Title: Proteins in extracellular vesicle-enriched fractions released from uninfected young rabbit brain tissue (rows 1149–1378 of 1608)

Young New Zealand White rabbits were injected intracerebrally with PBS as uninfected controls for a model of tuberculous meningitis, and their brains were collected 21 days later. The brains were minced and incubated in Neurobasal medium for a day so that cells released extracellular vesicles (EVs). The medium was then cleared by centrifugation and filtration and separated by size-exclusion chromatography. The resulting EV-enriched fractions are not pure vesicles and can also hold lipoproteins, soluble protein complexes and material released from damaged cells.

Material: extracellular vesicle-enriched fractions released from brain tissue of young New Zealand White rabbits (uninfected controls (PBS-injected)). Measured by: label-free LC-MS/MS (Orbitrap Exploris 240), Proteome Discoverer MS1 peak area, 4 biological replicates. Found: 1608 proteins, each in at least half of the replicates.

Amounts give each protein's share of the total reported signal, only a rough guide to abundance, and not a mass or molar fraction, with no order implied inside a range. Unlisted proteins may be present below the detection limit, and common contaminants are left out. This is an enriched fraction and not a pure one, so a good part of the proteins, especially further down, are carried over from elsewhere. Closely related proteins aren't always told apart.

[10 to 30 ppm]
A0A5F9C8Z5 (K Homology domain-containing protein); A0A5F9CCC3 (Rab GDP dissociation inhibitor); A0A5F9CDH0 (ApaG domain-containing protein); A0A5F9CEN7 (Pyridoxal phosphatase); A0A5F9D452 (IMD domain-containing protein); A0A5F9DDF0 (U2A'/phosphoprotein 32 family A C-terminal domain-containing protein); A0A5F9DNR3 (PH domain-containing protein); A0A5F9DPQ6 (NAC-A/B domain-containing protein); AAK1 (AP2 associated kinase 1) [A0A5F9CB44]; ADAR (Adenosine deaminase RNA specific) [A0A5F9DS41]; AGO1 (Argonaute RISC component 1) [G1TRN0]; AKR1C26 (Morphine-6-dehydrogenase) [G1TRK3]; ALOX15 (Polyunsaturated fatty acid lipoxygenase ALOX15) [G1TJE5].
AMDHD2 (N-acetylglucosamine-6-phosphate deacetylase) [G1TVZ8]; ANXA1 (Annexin) [G1TIS5]; AP3M2 (AP-3 complex subunit mu-2) [A0A5F9CY37]; ARHGEF2 (Rho guanine nucleotide exchange factor 2) [A0A5F9DFJ2]; ARMT1 (Sugar phosphate phosphatase) [G1SHQ9]; ASTN1 (Astrotactin 1) [A0A5F9CD94]; C11orf54 (Chromosome 11 open reading frame 54) [G1T443]; CADM3 (Cell adhesion molecule 3) [A0A5F9D944]; CAPNS1 (Calpain small subunit 1) [A0A5F9DQ50]; CAT (Catalase) [A0A5F9C2R4]; CCDC6 (Coiled-coil domain containing 6) [G1SP27]; CELF2 (CUGBP Elav-like family member 2) [U3KP70]; CORO7 (Coronin) [G1SCT5].
CPPED1 (Serine/threonine-protein phosphatase CPPED1) [G1SK75]; CTNNA1 (Catenin alpha-1) [G1STP6]; CYTH2 (Cytohesin-2) [A0A5F9CQY4]; DDHD1 (DDHD domain containing 1) [A0A5F9DAE4]; DIAPH2 (Diaphanous related formin 2) [G1SSE1]; DLG1 (Disks large homolog 1) [A0A5F9CHM5]; DSCAML1 (DS cell adhesion molecule like 1) [A0A5F9DKH6]; EHD1 (EH domain containing 1) [U3KMU7]; EIF2B1 (Translation initiation factor eIF2B subunit alpha) [G1SJS2]; EIF3D (Eukaryotic translation initiation factor 3 subunit D) [G1SQV5]; EIF3J (Eukaryotic translation initiation factor 3 subunit J) [G1SNT1]; EIF4G2 (Eukaryotic translation initiation factor 4 gamma 2) [A0A5F9CXD1]; EML2 (EMAP like 2) [G1U7C1].
EPB41L2 (Erythrocyte membrane protein band 4.1 like 2) [A0A5F9DKZ2]; EPPK1 (Epiplakin 1) [A0A5F9DR44]; FN3K (protein-ribulosamine 3-kinase) [G1SV41]; FN3KRP (protein-ribulosamine 3-kinase) [G1TCX1]; FRMD6 (Guanine nucleotide-binding protein subunit gamma) [A0A5F9DNF1]; G1SHX1 (E2 ubiquitin-conjugating enzyme); G1SJF5 (Microtubule associated protein 6); G1SL50 (High mobility group protein B1); G1STJ4 (NTR domain-containing protein); G1SXP3 (GST C-terminal domain-containing protein); G1SYM3 (CD9 antigen); G1T6W3 (NDUFA4 mitochondrial complex associated); G1T7R5 (F-box domain-containing protein).
G1TJG3 (K Homology domain-containing protein); G1TPT3 (IMD domain-containing protein); G1TRC0 (Uncharacterized protein); G1TZW4 (small monomeric GTPase); G1U2J2 (Heterogeneous nuclear ribonucleoprotein H2); G1U4L4 (Acidic leucine-rich nuclear phosphoprotein 32 family member); GCC2 (GRIP and coiled-coil domain containing 2) [G1TEK3]; GNB4 (G protein subunit beta 4) [G1SEC9]; GOLGA3 (Golgin A3) [A0A5F9CXQ6]; GSK3B (Glycogen synthase kinase-3 beta) [G1T8E2]; GSTO1 (Glutathione S-transferase omega) [A0A5F9CRL5]; HDLBP (High density lipoprotein binding protein) [G1T3V0]; HECTD3 (HECT domain E3 ubiquitin protein ligase 3) [G1SJQ9].
HNRNPDL (Heterogeneous nuclear ribonucleoprotein D like) [A0A5F9CFR1]; HP1BP3 (Heterochromatin protein 1-binding protein 3) [A0A5F9CYK3]; HPCAL1 (Hippocalcin-like protein 1) [G1TN08]; HPCAL4 (Hippocalcin-like protein 4) [G1TMX4]; HSPG2 (Heparan sulfate proteoglycan 2) [G1TN89]; HTT (Huntingtin) [U3KPH8]; IDH3B (Isocitrate dehydrogenase) [G1TSL1]; IGBP1 (Immunoglobulin binding protein 1) [G1T1C5]; INPP1 (inositol-1,4-bisphosphate 1-phosphatase) [G1SCE2]; IQGAP1 (IQ motif containing GTPase activating protein 1) [A0A5F9CSP5]; KAZN (Kazrin, periplakin interacting protein) [G1TD10]; KIF21A (Kinesin family member 21A) [G1TC28]; KIF2A (Kinesin-like protein) [A0A5F9DMU0].
KIF5B (Kinesin-like protein) [A0A5F9DS06]; LCMT1 (Leucine carboxyl methyltransferase 1) [G1TWW0]; LOC100339548 (Eukaryotic translation initiation factor 4C) [G1SYS4]; LOC100353046 (2-iminobutanoate/2-iminopropanoate deaminase) [A0A5F9DJ89]; LOC100357130 (Single-stranded DNA-binding protein) [G1TFS5]; LOC100359341 (D-dopachrome decarboxylase) [G1U2E9]; MAP2K4 (mitogen-activated protein kinase kinase) [G1SYK3]; MAPK10 (Stress-activated protein kinase JNK) [G1SZR5]; METAP2 (Methionine aminopeptidase 2) [G1U6X4]; MTHFD1 (C-1-tetrahydrofolate synthase, cytoplasmic) [G1T1U7]; MYEF2 (Myelin expression factor 2) [G1T4L9]; MYO6 (Unconventional myosin-VI) [G1TI53]; NDEL1 (Nuclear distribution protein nudE-like 1) [A0A5F9DA16].
NECAB1 (N-terminal EF-hand calcium binding protein 1) [G1SF40]; NHLRC2 (NHL repeat containing 2) [G1SMT7]; NMT2 (Glycylpeptide N-tetradecanoyltransferase) [U3KNC6]; NOVA2 (NOVA alternative splicing regulator 2) [G1TSY2]; NPLOC4 (NPL4 homolog, ubiquitin recognition factor) [G1SKM5]; NPTN (Neuroplastin) [A0A5F9CMJ5]; NRBP1 (Nuclear receptor binding protein 1) [G1U6A6]; NUDT11 (diphosphoinositol-polyphosphate diphosphatase) [G1TGZ5]; NXN (Nucleoredoxin) [G1SH26]; P4HB (Protein disulfide-isomerase) [P21195]; PACSIN2 (Protein kinase C and casein kinase substrate in neurons 2) [A0A5F9D1R0]; PAIP1 (MIF4G domain-containing protein) [A0A5F9CJM9]; PAK2 (Serine/threonine-protein kinase PAK 2) [Q29502].
PDCD6 (Programmed cell death 6) [G1TUP1]; PDLIM5 (PDZ and LIM domain 5) [A0A5F9CXH1]; PFAS (phosphoribosylformylglycinamidine synthase) [A0A5F9D1V0]; PHF5A (PHD finger protein 5A) [A0A5F9DC21]; PHKA2 (Phosphorylase b kinase regulatory subunit) [G1TYY2]; PICALM (Phosphatidylinositol binding clathrin assembly protein) [A0A5F9CC63]; PITHD1 (PITH domain containing 1) [G1T5V2]; PLCB4 (1-phosphatidylinositol 4,5-bisphosphate phosphodiesterase) [A0A5F9DGH6]; PLXNA4 (Plexin A4) [A0A5F9D129]; PON1 (Serum paraoxonase/arylesterase 1) [P27170]; PPA2 (inorganic diphosphatase) [G1SPZ9]; PPAT (Amidophosphoribosyltransferase) [G1T2U1]; PPM1A (Protein phosphatase 1A) [A0A5F9DI64].
PPP2CA (Serine/threonine-protein phosphatase 2A catalytic subunit alpha isoform) [P67777]; PPP3CA (Serine/threonine-protein phosphatase) [G1U9T2]; PPP3CC (Serine/threonine-protein phosphatase) [G1SR75]; PRDX4 (thioredoxin-dependent peroxiredoxin) [A0A5F9DD95]; PRKAR1A (cAMP-dependent protein kinase type I-alpha regulatory subunit) [G1TDN4]; PRUNE1 (Prune exopolyphosphatase 1) [G1SMB8]; PSMD4 (26S proteasome non-ATPase regulatory subunit 4) [B7NZD2]; PSME2 (Proteasome activator complex subunit 2) [G1SIH1]; Q28667 (Low-density lipoprotein receptor-related protein/alpha-2 macroglobulin receptor); Q9TQQ8 (Class MU glutathione S-transferase isozyme R11, class MU GST-RL1); Q9TRH8 (Glutathione S-transferase class MU PI7.8 isozyme); RAB3D (RAB3D, member RAS oncogene family) [G1TJ67]; RAB5C (small monomeric GTPase) [G1T550].
RABGGTB (Geranylgeranyl transferase type-2 subunit beta) [A0A5F9C4F9]; RANGAP1 (Ran GTPase activating protein 1) [G1TP30]; RA_m003_jsm4E071r (Apolipoprotein A-I) [B7NZM1]; RBBP7 (Histone-binding protein RBBP7) [A0A5F9CSG4]; RNF20 (E3 ubiquitin protein ligase) [A0A5F9D2H2]; RPS15 (Small ribosomal subunit protein uS19) [G1U0Q2]; RUVBL2 (RuvB-like helicase) [A0A5F9DM87]; SART3 (Spliceosome associated factor 3, U4/U6 recycling protein) [G1TBC0]; SCAMP1 (Secretory carrier-associated membrane protein) [A0A5F9CJ98]; SDHA (succinate dehydrogenase) [Q0QF14]; SERPINC1 (Antithrombin-III) [G1SIK0]; SFTPD (Surfactant protein D) [G1TK26]; SH3GLB1 (Endophilin-B1) [A0A5F9D5B7].
SLC25A4 (ADP/ATP translocase 1) [O46373]; SLC32A1 (Vesicular inhibitory amino acid transporter) [U3KMK1]; SLC3A2 (Amino acid transporter heavy chain SLC3A2) [Q7YQK3]; SLC4A4 (Anion exchange protein) [G1SR51]; SNCA (Alpha-synuclein) [A0A5F9D4N4]; SNX1 (Sorting nexin-1) [A0A5F9DCX9]; SNX12 (Sorting nexin 12) [A0A5F9D8A6]; SPECC1L (Cytospin-A) [G1SCL6]; STAU1 (Staufen double-stranded RNA binding protein 1) [A0A5F9CT01]; STXBP6 (Syntaxin binding protein 6) [G1SNA3]; SUCLG2 (Succinate--CoA ligase) [G1T361]; SULT1C2 (Sulfotransferase) [A0A5F9DGI5]; SUPT6H (Transcription elongation factor spt6) [G1SE74].
SV2B (Synaptic vesicle glycoprotein 2B) [G1SIY7]; SYNGAP1 (Synaptic Ras GTPase activating protein 1) [A0A5F9DE71]; TBL1XR1 (Transducin beta like 1 X-linked receptor 1) [G1TCY8]; TH (Tyrosine 3-monooxygenase) [B7NZU5]; TKFC (Triokinase/FMN cyclase) [G1SFW1]; TMEM132B (Transmembrane protein 132B) [A0A5F9CNF8]; TP53BP1 (Tumor protein p53 binding protein 1 (Predicted), 5 prime) [B7NZE6]; TUB (Tubby-like protein) [A0A5F9CCR1]; UBR4 (Ubiquitin protein ligase E3 component n-recognin 4) [G1SCY3]; VARS1 (Valine--tRNA ligase) [G1TWP4]; VPS28 (Vacuolar protein sorting-associated protein 28 homolog) [G1U9D3]; VWF (von Willebrand factor) [F5XVB8]; WDFY1 (WD repeat and FYVE domain containing 1) [G1SLL8].
WDR13 (WD repeat domain 13) [G1T7G9]; WDR45 (WD repeat domain phosphoinositide-interacting protein 4) [A0A5F9DAD4]; WDR82 (WD repeat domain 82) [G1SVE5]; ZFR (Zinc finger RNA-binding protein) [G1TCA0]; ZYG11B (Zyg-11 family member B, cell cycle regulator) [G1SJ71]; ZZEF1 (Zinc finger ZZ-type and EF-hand domain containing 1) [G1T874].

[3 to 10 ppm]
A0A5F9DKP4 (Peptidyl-prolyl cis-trans isomerase); ACSBG1 (Long-chain-fatty-acid--CoA ligase ACSBG1) [G1U3Q3]; ALDH1L2 (10-formyltetrahydrofolate dehydrogenase) [A0A5F9CVA7]; ARL6IP5 (PRA1 family protein) [G1SUN1]; ARMH3 (Armadillo like helical domain containing 3) [G1SIA6]; ASAP1 (ArfGAP with SH3 domain, ankyrin repeat and PH domain 1) [A0A5F9DPL9]; AVL9 (AVL9 cell migration associated) [A0A5F9DHL1]; CANX (Calnexin) [A0A5F9DHU0]; CARKD (ATP-dependent (S)-NAD(P)H-hydrate dehydratase) [G1T9P2]; CRPPA (D-ribitol-5-phosphate cytidylyltransferase) [U3KNT5]; CSPG4 (Chondroitin sulfate proteoglycan 4) [G1SJ72]; DBT (Dihydrolipoamide acetyltransferase component of pyruvate dehydrogenase complex) [G1T701]; DCPS (m7GpppX diphosphatase) [G1T3I0]; DHX30 (ATP-dependent RNA helicase DHX30) [A0A5F9C4F1]; DLGAP4 (DLG associated protein 4) [A0A5F9CW00]; DMTN (Dematin actin binding protein) [G1TXJ8]; DRG1 (Developmentally regulated GTP binding protein 1) [G1TGQ1]; FCSK (Fucose kinase) [G1SL45].
FNBP1 (Formin binding protein 1) [A0A5F9CK42]; G1TJW8 (Pyridoxal phosphate binding protein); G1TSJ3 (Cleavage and polyadenylation specificity factor subunit 5); G1U118 (G3BP stress granule assembly factor 1); GAPVD1 (GTPase activating protein and VPS9 domains 1) [A0A5F9DAQ1]; GPC6 (Glypican 6) [A0A5F9CTQ8]; HNRNPH3 (Heterogeneous nuclear ribonucleoprotein H3) [G1SLT8]; HSPA2 (Heat shock-related 70 kDa protein 2) [G1T1V9]; IGSF8 (Immunoglobulin superfamily member 8) [G1U729]; IMPDH2 (Inosine-5'-monophosphate dehydrogenase) [A0A5F9CYQ1]; IWS1 (Interacts with SUPT6H, CTD assembly factor 1) [A0A5F9D592]; KIF21B (Kinesin family member 21B) [A0A5F9D6G0]; LAMA2 (Laminin subunit alpha 2) [G1SX80]; LRP1B (LDL receptor related protein 1B) [G1TD94]; MAPK9 (Stress-activated protein kinase JNK) [A0A5F9CRG3]; MTMR6 (phosphatidylinositol-3-phosphatase) [A0A5F9C2W8]; MTMR9 (Myotubularin related protein 9) [A0A5F9CLN0]; NIT1 (Nitrilase 1) [G1SHF3].
PTGR1 (Prostaglandin reductase 1) [A0A5F9DSZ2]; Q8HZX6 (Synaptosomal-associated protein); SAR1A (Small COPII coat GTPase SAR1A) [G1SM05]; SAR1B (Small COPII coat GTPase SAR1B) [G1SUS6]; SCAI (Protein SCAI) [G1T4F8]; SCYL2 (SCY1 like pseudokinase 2) [A0A5F9D370]; SF3B4 (Splicing factor 3b subunit 4) [G1SM50]; slc4a10 (Anion exchange protein) [G1SUS7]; SNRPB2 (Small nuclear ribonucleoprotein polypeptide B2) [G1SFE6]; SNX27 (Sorting nexin 27) [A0A5F9C0Z0]; SUCLG1 (Succinate--CoA ligase) [A0A5F9D3I3]; SYT2 (Synaptotagmin) [G1U765]; TBC1D24 (TBC1 domain family member 24) [G1SQD4]; TIGAR (Fructose-2,6-bisphosphatase TIGAR) [G1SGH3]; TNPO3 (Transportin 3) [A0A5F9DJZ1]; TSG101 (Tumor susceptibility 101) [A0A5F9CE76]; TUBB6 (Tubulin beta chain) [G1TJC3]; UROD (Uroporphyrinogen decarboxylase) [A0A5F9D9X0].
WDR37 (WD repeat-containing protein 37) [A0A5F9DS66].